== COIL, Coilin in Homo sapiens (entries 1 to 295 of 591) ==

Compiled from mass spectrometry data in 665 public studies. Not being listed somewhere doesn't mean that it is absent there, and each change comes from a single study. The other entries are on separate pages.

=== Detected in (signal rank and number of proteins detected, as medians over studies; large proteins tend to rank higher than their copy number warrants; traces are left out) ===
- RMG-1 cells	#550 of 2500 (1 study)
- Flp-In 293 cells	#1200 of 7700 (1 study)
- T-REx-293 cells	#1300 of 7100 (2 studies, 1000 to 1600)
- MAST109 cells	#1600 of 8700 (1 study)
- kidney organoids	#1200 of 4200 (1 study)
- Flp-In T-REx 293 cells	#1700 of 8300 (1 study)
- embryoid bodies	#1700 of 7200 (1 study)
- K029A cells	#1700 of 6600 (1 study)
- 293T cells	#1800 of 7600 (1 study)
- KYSE-270 cells	#1900 of 8300 (1 study)
- KM12 cells	#1700 of 6700 (1 study)
- KCNR cells	#2000 of 8700 (1 study)
- Huh7 cells (Homo sapiens with MERS coronavirus)	#1700 of 6900 (1 study)
- 293T cells (Homo sapiens with Severe acute respiratory syndrome coronavirus 2)	#1900 of 7600 (1 study)
- MEL202 R625G-DEG cells	#1900 of 7900 (1 study)
- Calu-3 cells	#1900 of 7400 (1 study)
- RPMI-8226 cells	#1700 of 6200 (2 studies, 1500 to 1900)
- HEK293 Flp-In cells	#2000 of 8400 (1 study)
- Mast97 cells	#2000 of 8700 (1 study)
- T-ALL cells	#1900 of 7500 (1 study)
- KBM-7 cells	#1900 of 7500 (1 study)
- HMC3 cells	#2000 of 8100 (2 studies, 1500 to 2500)
- K562 cells	#1800 of 6200 (20 studies, middle half 1400 to 2400)
- A2780 cells	#1900 of 7300 (3 studies, 1600 to 2700)
- OV231 cells	#1900 of 7200 (1 study)
- HL-60 cells	#1700 of 5500 (4 studies, 1300 to 3400)
- EA.hy926 cells	#2000 of 7900 (2 studies, 2000 to 2100)
- urothelial tumoroids	#1400 of 3800 (1 study)
- DKFZ-BT40 cells	#1800 of 5600 (1 study)
- NALM-6 cells	#2100 of 8100 (1 study)
- Caco-2 cells (Homo sapiens with Severe acute respiratory syndrome coronavirus 2)	#1700 of 4900 (3 studies, 1600 to 1800)
- OVCAR-3 cells	#2300 of 8700 (2 studies, 2100 to 2400)
- RD cells	#2200 of 7700 (2 studies, 2100 to 2200)
- HEK293 cells	#2000 of 6400 (39 studies, middle half 1600 to 2600)
- colon cancer cells	#1900 of 6100 (1 study)
- urinary bladder	#980 of 1600 (1 study)
- iPSC-derived cardioids	#1700 of 4600 (1 study)
- EGI-1 cells	#1900 of 5800 (1 study)
- THP-1 cells	#1900 of 5900 (13 studies, middle half 1500 to 2800)
- HMy2.C1R cells	#2200 of 7700 (1 study)
- MCF7 and T47D cells	#2200 of 7400 (1 study)
- JJN-3 cells	#2400 of 8400 (1 study)
- HaCaT cells (Homo sapiens with Human alphaherpesvirus 1)	#2000 of 5800 (1 study)
- HEL cells	#1900 of 5500 (1 study)
- MO3.13 cells	#1100 of 1700 (1 study)
- Caco-2 cells	#1900 of 5200 (3 studies, 1600 to 3200)
- HEK293T cells	#2000 of 5700 (37 studies, middle half 1500 to 2500)
- TIG-3 cells	#2200 of 6700 (1 study)
- BT-20 cells	#2400 of 8100 (1 study)
- TEX cells	#2200 of 6800 (1 study)
- U1 cells (Homo sapiens with Human immunodeficiency virus 1)	#2200 of 6400 (1 study)
- NBL-S cells	#1700 of 3900 (1 study)
- BLM cells	#2400 of 7700 (1 study)
- fibroblasts (Homo sapiens with human cytomegalovirus)	#2200 of 6600 (1 study)
- embryonic stem cells	#2300 of 7200 (5 studies, 1800 to 3300)
- T47D cells	#2100 of 5600 (5 studies, 1400 to 3800)
- THP-1 macrophages	#2200 of 6300 (2 studies, 2000 to 2400)
- Huh7 cells (Homo sapiens with SARS coronavirus)	#2200 of 6500 (1 study)
- H1299 cells	#2100 of 5900 (2 studies, 2100 to 2200)
- N/TERT-1 keratinocytes	#2300 of 6900 (1 study)
- CHP-212 cells	#1200 of 1900 (1 study)
- A549 cells (Homo sapiens with Influenza A virus)	#2600 of 8800 (2 studies, 2300 to 3000)
- HT-29 cells	#2400 of 7500 (5 studies, 1600 to 3400)
- MDA-MB-231-LM2 cells	#2100 of 5600 (1 study)
- KMS-34 cells	#1900 of 4700 (1 study)
- transplanted colon organoids	#1900 of 4700 (1 study)
- THP-1 macrophages (Homo sapiens with Vaccinia virus)	#2400 of 7200 (1 study)
- HCT116 cells	#2200 of 6000 (25 studies, middle half 2000 to 2400)
- U2OS cells	#2200 of 5900 (16 studies, middle half 1900 to 2900)
- CD4+ T cells	#2500 of 7700 (2 studies, 1300 to 3800)
- A431 cells	#2600 of 8000 (2 studies, 2500 to 2600)
- SU.86.86 cells	#2600 of 7900 (1 study)
- SK-N-BE(2)-C cells	#2000 of 4700 (1 study)
- PLB-985 cells	#2200 of 5900 (1 study)
- MCF-7 cells	#2200 of 5900 (23 studies, middle half 1800 to 2600)
- LM2 cells	#2500 of 7400 (1 study)
- OMM2.3 cells	#1700 of 3300 (1 study)
- A549-ACE2 cells (Homo sapiens with Severe acute respiratory syndrome coronavirus 2)	#2200 of 5700 (3 studies, 2200 to 3100)
- TT cells	#2600 of 8100 (1 study)
- Kasumi-1 cells	#2100 of 5200 (2 studies, 1400 to 2800)
- PL-21 cells	#2300 of 5700 (1 study)
- HFFF-TERT fibroblasts (Homo sapiens with Human betaherpesvirus 5)	#2500 of 7000 (2 studies, 1800 to 3100)
- OCI-AML2 cells	#2200 of 5200 (2 studies, 1600 to 2800)
- SW480 and SW620 cells	#1800 of 3700 (1 study)
- lymphoma cell lines	#2900 of 9100 (1 study)
- HEL92.1.7 cells	#2300 of 5800 (1 study)
- RC-K8 cells	#2700 of 7800 (1 study)
- A549-ACE2 cells	#2300 of 5700 (3 studies, 2100 to 3000)
- BeWo b30 cells	#1900 of 4000 (1 study)
- 1321N1 cells	#3200 of 11000 (1 study)
- 2-cell embryo	#2400 of 6100 (1 study)
- U937 cells	#2200 of 5400 (6 studies, 1700 to 3200)
- Mono-Mac-6 cells	#2400 of 6000 (1 study)
- MM6 cells	#2400 of 5900 (1 study)
- urothelial tumor cells	#1900 of 3700 (1 study)
- SeAx cells	#1800 of 3500 (1 study)
- 451Lu cells	#2000 of 4000 (1 study)
- SKM-1 cells	#2400 of 6000 (1 study)
- GP2d cells	#2500 of 6200 (1 study)
- OVCAR-8 cells	#2500 of 6300 (2 studies, 1400 to 3600)
- induced pluripotent stem cells	#2700 of 7700 (15 studies, middle half 1800 to 3000)
- Caki-1 cells	#1800 of 3400 (1 study)
- Huh7 cells	#2700 of 7500 (8 studies, middle half 2000 to 3600)
- Ramos cells	#2300 of 5500 (4 studies, 2100 to 2600)
- iPSC-derived neural cells	#2900 of 8300 (1 study)
- HAP1 cells	#2700 of 7100 (9 studies, middle half 2200 to 3200)
- SIG-M5 cells	#2400 of 5800 (1 study)
- NIH:OVCAR-3 cells	#2200 of 4900 (1 study)
- OCI-AML5 cells	#2400 of 5900 (1 study)
- Huh7 cells (Homo sapiens with Severe acute respiratory syndrome coronavirus 2)	#2400 of 5900 (2 studies, 2200 to 2700)
- MDA-MB-468 cells	#2600 of 6700 (3 studies, 2300 to 4400)
- proximal tubular epithelial cells	#2600 of 6400 (1 study)
- NB1 cells	#2900 of 8300 (2 studies, 2900 to 3000)
- dermal fibroblasts	#2500 of 5900 (3 studies, 970 to 4300)
- neural progenitor cells	#2800 of 7300 (3 studies, 2600 to 4900)
- colorectal cancer organoids	#2600 of 6300 (2 studies, 1800 to 3400)
- A549 cells (Homo sapiens with Human adenovirus C serotype 5)	#2400 of 5600 (1 study)
- prostate tumor orthograft (Homo sapiens with Mus musculus)	#1700 of 2700 (1 study)
- iPSC-derived endothelial cells	#2700 of 6700 (1 study)
- MOLM-13 cells	#2500 of 5800 (3 studies, 2000 to 3200)
- SCaBER cells	#2400 of 5400 (1 study)
- UT-7 cells	#2500 of 5900 (1 study)
- glioma stem cells	#3000 of 8500 (2 studies, 2800 to 3300)
- iPSC-derived neurons	#2800 of 7500 (4 studies, 2200 to 4200)
- MV4-11 cells	#2600 of 6300 (6 studies, 2100 to 4000)
- testis	#2500 of 5700 (1 study)
- D283 Med cells	#3200 of 9600 (1 study)
- SK-MEL-147 cells	#2900 of 8000 (1 study)
- low-grade serous ovarian cancer cells	#1900 of 3400 (1 study)
- pluripotent stem cells	#2500 of 5600 (1 study)
- SEM cells	#3000 of 8100 (1 study)
- cultured cancer cells	#3000 of 8300 (1 study)
- A549 cells (Homo sapiens with Simian adenovirus Y25 with Severe acute respiratory syndrome coronavirus 2)	#2700 of 6400 (1 study)
- BE(2)-C cells	#2500 of 5400 (2 studies, 2200 to 2700)
- BT-474 cells	#2500 of 5600 (3 studies, 2300 to 3100)
- pancreatic cancer cells	#2600 of 5900 (2 studies, 1900 to 3200)
- telencephalic organoids	#2600 of 5900 (1 study)
- MelJuSo cells	#2400 of 5000 (2 studies, 2300 to 2400)
- DAOY cells	#2800 of 7000 (1 study)
- HPAC cells	#2600 of 6100 (1 study)
- RD cells (Homo sapiens with Enterovirus A71)	#1700 of 2600 (1 study)
- CD34+ hematopoietic stem/progenitor cells	#2800 of 7000 (1 study)
- ME-1 cells	#2600 of 5800 (1 study)
- iPS cells	#2100 of 3800 (4 studies, 1800 to 3300)
- Ishikawa cells	#2800 of 6800 (1 study)
- PEO1 cells	#2700 of 6300 (1 study)
- trophectoderm-like cells	#3200 of 8600 (1 study)
- PC-3 cells	#2900 of 7200 (6 studies, 2400 to 4100)
- DKFZ-BT66 cells	#2600 of 5700 (1 study)
- LPS141 cells	#2800 of 6600 (1 study)
- SET-2 cells	#2600 of 5900 (1 study)
- MIA PaCa-2 cells	#2700 of 6100 (7 studies, 1800 to 3700)
- iPSC-derived cardiomyocyte differentiation culture	#2300 of 4400 (1 study)
- iPSC-derived retinal pigment epithelium	#3000 of 7600 (1 study)
- neurons	#2600 of 5800 (1 study)
- NLF cells	#2100 of 3600 (1 study)
- gastric cancer cell lines	#3000 of 7500 (1 study)
- MEG-01 cells	#3000 of 7300 (2 studies, 2900 to 3000)
- SKOV3-IP1 cells	#2800 of 6300 (1 study)
- cultured breast cell line	#2900 of 6900 (1 study)
- prostate cancer cells	#3200 of 8400 (2 studies, 3000 to 3400)
- LP-1 cells	#3200 of 8100 (1 study)
- MCF7-TR cells	#2000 of 3100 (1 study)
- cancer cell lines	#2900 of 6900 (2 studies, 2700 to 3200)
- Calu-3 cells (Homo sapiens with Severe acute respiratory syndrome coronavirus 2)	#3000 of 7400 (2 studies, 2100 to 3900)
- HepG2 cells	#2900 of 6700 (17 studies, middle half 2600 to 3300)
- fibroblasts (Homo sapiens with Human betaherpesvirus 5)	#2900 of 6900 (1 study)
- Panc-1 cells	#2900 of 6600 (5 studies, 1800 to 3200)
- HFFF2 cells (Homo sapiens with Human betaherpesvirus 5)	#2900 of 6800 (1 study)
- 143B cells	#2400 of 4500 (1 study)
- lentoid bodies	#3300 of 8700 (1 study)
- iPSC-derived macrophages	#3400 of 9100 (1 study)
- RS4;11 cells	#2700 of 5800 (1 study)
- HEK293A cells	#2400 of 4400 (1 study)
- SH-SY5Y cells	#3100 of 7500 (13 studies, middle half 2700 to 3500)
- stem cell-derived cerebral organoids	#2700 of 5600 (1 study)
- MD55A3 cells	#3200 of 7700 (1 study)
- Huh7 xenograft tumor (Homo sapiens with Mus musculus)	#2400 of 4400 (1 study)
- OCI-Ly1 cells	#3200 of 7900 (1 study)
- Jurkat cells	#3200 of 7700 (5 studies, 2400 to 5100)
- A549-hACE2 cells (Homo sapiens with Severe acute respiratory syndrome coronavirus 2)	#3000 of 6700 (1 study)
- imBMEP-A cells	#2200 of 3500 (1 study)
- T24 cells	#3200 of 7700 (2 studies, 3000 to 3400)
- MM.1S cells	#2700 of 5600 (8 studies, middle half 2200 to 3200)
- iPSC-derived cardiomyocytes	#2900 of 6300 (4 studies, 2000 to 3900)
- 1BR3-hTERT cells	#3100 of 7400 (1 study)
- sperm	#3000 of 6800 (2 studies, 2900 to 3100)
- KG-1a cells	#2800 of 6000 (1 study)
- UM-UC-3 cells	#2600 of 5200 (1 study)
- U-87 MG cells	#3300 of 7900 (2 studies, 2000 to 4500)
- OV81.2 cells	#3100 of 7200 (1 study)
- HT-1080 cells	#3000 of 6600 (4 studies, 2200 to 3300)
- A549-hACE2 cells	#3000 of 6700 (1 study)
- mesangial cells	#3100 of 6800 (1 study)
- NCI-H929 cells	#3400 of 8500 (1 study)
- colon mucosa	#2600 of 4900 (1 study)
- LNCaP cells	#3000 of 6300 (5 studies, 1300 to 3000)
- SW480 cells	#3200 of 7400 (6 studies, 1800 to 3800)
- HaCaT cells	#3400 of 8400 (3 studies, 2100 to 4700)
- double-positive cells	#2900 of 5800 (1 study)
- Hep3B2.1-7 cells	#3100 of 6600 (1 study)
- KM12SM cells	#3100 of 6700 (1 study)
- SW1990 cells	#3200 of 7000 (1 study)
- skin fibroblasts	#2700 of 4900 (2 studies, 1900 to 3400)
- ML-2 cells	#2900 of 5800 (1 study)
- NCI-H660 cells	#3700 of 9500 (1 study)
- SK-N-BE(2) cells (Homo sapiens with Human alphaherpesvirus 3)	#2900 of 5600 (1 study)
- NB4 cells	#3000 of 6000 (1 study)
- COR-L24 cells	#3500 of 8500 (1 study)
- SUP-T1 cells	#2100 of 3100 (1 study)
- DLD-1 cells	#2600 of 4600 (7 studies, 1500 to 5500)
- MCF10A cells	#3300 of 7200 (5 studies, 2400 to 4600)
- DU145 cells	#3000 of 6200 (2 studies, 3000 to 3100)
- A549 cells	#3200 of 6700 (20 studies, middle half 2900 to 3500)
- SUM159PT cells	#3100 of 6400 (3 studies, 2400 to 3500)
- A375 cells	#3000 of 6000 (12 studies, middle half 2500 to 3300)
- NCI-H23 cells	#2900 of 5400 (2 studies, 1300 to 4400)
- RH36 cells	#2500 of 4300 (1 study)
- jejunal enteroids	#3200 of 6700 (1 study)
- KM12C cells	#3200 of 6800 (1 study)
- SK-MEL-2 cells	#3200 of 6600 (1 study)
- LS180 cells	#4100 of 11000 (1 study)
- MDA-MB-231 cells	#3000 of 5800 (16 studies, middle half 2100 to 3700)
- A673 cells	#3100 of 5900 (2 studies, 2500 to 3700)
- SK-BR-3 cells	#3000 of 5700 (2 studies, 2900 to 3100)
- 22Rv1 cells	#3100 of 6000 (5 studies, 2400 to 3300)
- foreskin fibroblasts	#3400 of 7200 (1 study)
- EOL-1 cells	#3100 of 5900 (1 study)
- SW620 cells	#3300 of 6800 (3 studies, 3000 to 3600)
- skin organoid epidermis	#3400 of 7100 (1 study)
- NCI-H1568 cells	#3400 of 7200 (1 study)
- organotypic epidermis	#3300 of 6700 (1 study)
- OE33 cells	#3000 of 5500 (1 study)
- mobilized peripheral blood CD34+ cells	#3700 of 8300 (1 study)
- A549-ACE2 cells (Homo sapiens with Severe acute respiratory syndrome-related coronavirus)	#3000 of 5700 (1 study)
- MOLT-4 cells	#3200 of 6100 (1 study)
- SD-1 cells	#3100 of 5700 (1 study)
- A549 cells (Homo sapiens with Severe acute respiratory syndrome coronavirus 2)	#3100 of 6000 (2 studies, 2700 to 3600)
- SaOS-2 cells	#3000 of 5400 (2 studies, 2600 to 3400)
- HUVEC	#3500 of 7500 (4 studies, 3000 to 4500)
- iPSC-derived microglia	#3300 of 6500 (1 study)
- induced neurons	#3300 of 6700 (4 studies, 640 to 5200)
- T cells	#2500 of 3700 (1 study)
- AML cells	#3100 of 5800 (4 studies, 2500 to 3600)
- acute myeloid leukemia cells	#2700 of 4300 (1 study)
- OCI-AML3 cells	#3000 of 5200 (2 studies, 2700 to 3200)
- AGS cells	#3300 of 6500 (2 studies, 3000 to 3600)
- LS1034 cells	#3700 of 7900 (1 study)
- OPM-2 cells	#3700 of 8100 (1 study)
- AC16 cells	#3300 of 6500 (2 studies, 3100 to 3600)
- hTERT RPE-1 cells	#3700 of 7800 (2 studies, 3300 to 4000)
- Ewing sarcoma xenograft tumors (Homo sapiens with Mus musculus)	#3100 of 5600 (1 study)
- MFM223 and MDA-MB-231 cells	#3500 of 6900 (1 study)
- HFFF-TERT fibroblasts (Homo sapiens with Vaccinia virus)	#3500 of 6900 (2 studies, 3300 to 3700)
- HFFF-TERT fibroblasts	#3500 of 6900 (2 studies, 3200 to 3700)
- SNU-C5 cells (Homo sapiens with Escherichia coli)	#4000 of 9100 (1 study)
- pancreatic neuroendocrine neoplasm	#3500 of 7000 (1 study)
- ERα-CALUX cells	#2900 of 4700 (1 study)
- mesenchymal stem cells	#3500 of 6900 (2 studies, 3500 to 3600)
- ARPE-19 cells	#3900 of 8300 (1 study)
- colon organoids	#3700 of 7500 (1 study)
- iPSC-derived cardiac cells	#3500 of 6800 (1 study)
- PSN1 cells	#4000 of 8900 (1 study)
- SK-N-BE(2) cells	#3500 of 6600 (2 studies, 2600 to 4300)
- Burkitt lymphoma tumor	#3000 of 4900 (1 study)
- dermal microvascular endothelial cells	#3500 of 6700 (2 studies, 3400 to 3600)
- H9 embryonic stem cells	#2900 of 4600 (1 study)
- SNU-423 cells	#3500 of 6600 (1 study)
- SNU-C5 cells	#3900 of 8000 (1 study)
- urothelial cells	#3700 of 7500 (1 study)
- VCaP cells	#3600 of 7100 (1 study)
- Panc 10.05 cells	#3200 of 5500 (1 study)
- iPSC-derived dopaminergic neurons	#4100 of 8800 (1 study)
- NCI-H1975 cells	#3900 of 7900 (1 study)
- fibroblasts (Homo sapiens with Murine respirovirus)	#3700 of 7300 (1 study)
- luminal progenitor cells	#3300 of 5800 (1 study)
- A1847 cells	#2900 of 4400 (1 study)
- germinal vesicle oocytes	#3400 of 6000 (1 study)
- KM12L4a cells	#3300 of 5600 (1 study)
- fibroblasts	#3800 of 7300 (3 studies, 2500 to 4000)
- low-grade serous ovarian carcinoma cell lines	#3300 of 5500 (1 study)
- NT2-D1 cells	#3200 of 5000 (1 study)
- H460 cells	#3600 of 6500 (1 study)
- urothelial cells (Homo sapiens with BK polyomavirus)	#3900 of 7500 (1 study)
- SW1463 cells	#4200 of 8600 (1 study)
- HUVEC-CS cells	#3500 of 5900 (1 study)
- WM239A cells	#3800 of 7200 (1 study)
- bone marrow plasma cells	#3500 of 5900 (1 study)
- BT-549 cells	#3600 of 6100 (2 studies, 3000 to 4100)
- AMO-1 cells	#3300 of 5300 (1 study)
- breast tumor	#3100 of 4600 (1 study)
- EBC-1 cells	#3800 of 7100 (1 study)
- medulloblastoma tumor	#4100 of 8300 (1 study)
- patient-derived tumoroids	#3700 of 6600 (1 study)
- CD8+ CAR-T cells	#3600 of 6400 (1 study)